**At2g39420 – Putative phospholipase, Arabidopsis thaliana [AT2G39420]**

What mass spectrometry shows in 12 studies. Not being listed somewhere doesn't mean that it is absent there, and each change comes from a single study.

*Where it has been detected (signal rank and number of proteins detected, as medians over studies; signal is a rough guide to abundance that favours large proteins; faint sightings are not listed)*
• root | no. 1400 of 6600 (5 studies, 560 to 2400)
• cultured cells | no. 1300 of 2800 (1 study)
• leaf | no. 2100 of 3700 (1 study)
• leaf epidermis (Arabidopsis thaliana with Fusarium graminearum) | no. 2500 of 3600 (1 study)
• seedling | no. 3400 of 5000 (1 study)
• whole plant | no. 5400 of 8500 (2 studies, 3700 to 7200)

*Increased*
• pNHP1 line vs wild type, in leaves of 28-day-old Arabidopsis thaliana plants: quantified only in pNHP1 (n=3)
• pNHP2 line vs wild type, in leaves of 28-day-old Arabidopsis thaliana plants: quantified only in pNHP2 (n=3)
• nitrogen starvation vs control with nitrogen, in Arabidopsis thaliana Col-0 plants: 1.7-fold (n=4)
• nitrogen starvation vs control with nitrogen, in atg5 knockout, in Arabidopsis thaliana plants: 6.2-fold (n=4)
• nitrogen starvation vs control with nitrogen, in atg7 knockout, in Arabidopsis thaliana plants: 1.7-fold (n=4)
• nitrogen starvation vs control with nitrogen, in atg8 nine-gene mutant, in Arabidopsis thaliana plants: 3.6-fold (n=4)

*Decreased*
• 24 h white light vs 0 h (etiolated), in whole seedlings of Arabidopsis thaliana Col-0 grown 3 days in the dark: 1.8-fold (n=3)
• 72 h white light vs 0 h (etiolated), in whole seedlings of Arabidopsis thaliana Col-0 grown 3 days in the dark: 1.9-fold (n=3)
• 96 h white light vs 0 h (etiolated), in whole seedlings of Arabidopsis thaliana Col-0 grown 3 days in the dark: 2.2-fold (n=3)